== FOS Protein c-Fos in Homo sapiens ==

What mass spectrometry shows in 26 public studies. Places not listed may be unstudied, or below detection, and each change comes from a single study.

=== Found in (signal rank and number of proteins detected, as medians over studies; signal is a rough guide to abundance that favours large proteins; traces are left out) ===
* leukemic stem/progenitor cells | #3600 of 7800 (1 study)
* BeWo b30 cells | #2700 of 4000 (1 study)
* breast | #3300 of 5900 (1 study)
* articular chondrocytes | #3700 of 7200 (1 study)
* THP-1 macrophages | #3900 of 7100 (1 study)
* mobilized peripheral blood CD34+ cells | #4200 of 8300 (1 study)
* THP-1 macrophages (Homo sapiens with Vaccinia virus) | #4000 of 7200 (1 study)
* iPSC-derived retinal pigment epithelium | #4400 of 7600 (1 study)
* cultured breast cell line | #4400 of 6900 (1 study)
* SW480 cells | #5400 of 8500 (1 study)
* MCF7 cells | #5700 of 8300 (1 study)
* SNU-C5 cells (Homo sapiens with Escherichia coli) | #6200 of 9100 (1 study)

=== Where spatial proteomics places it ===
* nucleus | NCI-H1568 cells

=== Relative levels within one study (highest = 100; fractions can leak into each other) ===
* TMD5 cells 100, LC4-1 cells 53, Kasumi-9 cells 46, MHH-CALL-2 cells 33, down to CCRF-CEM cells 9

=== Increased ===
* riboflavin-deficient vs 1 µM riboflavin medium, 96 h [human A375 melanoma cells]: quantified only in deficient 96 h (n=5)
* CR-1-31-B (10 nM, 36 h) vs DMSO [human A375 melanoma cells]: 9.9x (n=4)
* A. baumannii outer membrane vesicles (100 μg/ml, 3 h) vs PBS [human A549 lung epithelial cells]: 3.2x (n=5)
* MG132 vs DMSO in cysteine-free medium [human HEK293T cells]: quantified only in MG132 cys-free (n=4)
* acetaminophen plus interleukin-6 vs interleukin-6 alone [human HepG2 hepatoma cells]: quantified only in IL-6 + APAP (n=3)
* acetaminophen vs DMSO vehicle [human HepG2 hepatoma cells]: quantified only in APAP (n=3)
* MG132 (from 2 h after infection) vs no MG132, in vaccinia virus infection at 12 h [human HFFF-TERT fibroblasts]: 1.9x (n=3)
* 10 mM FAC with copper vs untreated [human Huh7 hepatoma cells]: quantified only in 10 mM Cu-FAC (n=4)
* 10-fold excess cysteine vs complete medium (24 h) [human SKBR3 cells]: quantified only in excess cys (n=3)
* MVA infection (12 h) vs mock-infected (12 h) [PMA-differentiated human THP-1 macrophages]: 1.9x (n=2)
* MVA infection with cytosine arabinoside (12 h) vs mock-infected (12 h) [PMA-differentiated human THP-1 macrophages]: 2x (n=2)

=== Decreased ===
* olaparib vs DMSO, both ARH3 knockout with 90 min H2O2 [chromatin fraction of human U2OS ARH3 knockout cells]: 2.5x (n=4)

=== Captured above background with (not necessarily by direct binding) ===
* JUN IP in DMSO-treated cells vs JUN IP in JUN-knockout cells [anti-JUN immunoprecipitates from nuclear extracts of human SAOS-2 cells]: quantified only in DMSO IP (n=4)

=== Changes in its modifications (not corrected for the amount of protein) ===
* S133 phosphorylation (P01100): brigatinib (2.5 µM, 24 h) vs untreated [human OVCAR-8 ovarian cancer cells]: 1.8x lower (n=3)
* S133 phosphorylation (P01100): LB-100 (4 µM, 12 h) vs untreated [human SW-480 colorectal adenocarcinoma cells]: quantified only in LB-100 (n=4)
* S258 phosphorylation (P01100): 30 min anti-IgM stimulation vs unstimulated, both with DMSO solvent [human BL-2 Burkitt lymphoma cells]: 3.4x higher (n=2)
* S261 phosphorylation (P01100): okadaic acid vs untreated [human retinal pigment epithelial cells]: 5.4x higher (n=3)
* S362 phosphorylation (P01100): 30 min anti-IgM stimulation vs unstimulated, both with DMSO solvent [human BL-2 Burkitt lymphoma cells]: 1.5x higher (n=2)
* S373 phosphorylation (P01100): 30 min anti-IgM stimulation vs unstimulated, both with DMSO solvent [human BL-2 Burkitt lymphoma cells]: 1.5x higher (n=2)
* S374 phosphorylation (P01100): monkeypox virus infection (24 h) vs mock [human foreskin fibroblast HFF-1 cells]: quantified only in MPXV 24 h (n=5)